Sus scrofa XP_020927370.1, protein-cysteine N-palmitoyltransferase HHAT-like protein isoform X3

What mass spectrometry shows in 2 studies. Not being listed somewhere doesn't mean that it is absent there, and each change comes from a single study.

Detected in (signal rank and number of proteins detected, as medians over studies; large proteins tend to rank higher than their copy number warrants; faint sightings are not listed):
  triceps brachii muscle; rank 460 of 950 (1 study)
  biceps femoris muscle; rank 480 of 910 (1 study)
  skeletal muscle (thigh); rank 720 of 1700 (1 study)
  heart; rank 570 of 900 (1 study)
  skeletal muscle (upper arm); rank 820 of 1600 (1 study)
  skeletal muscle; rank 1200 of 2100 (1 study)

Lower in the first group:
  DMD exon 52 deletion vs wild type, 4 months old — skeletal muscle of domestic pigs — 1.9x (n=4)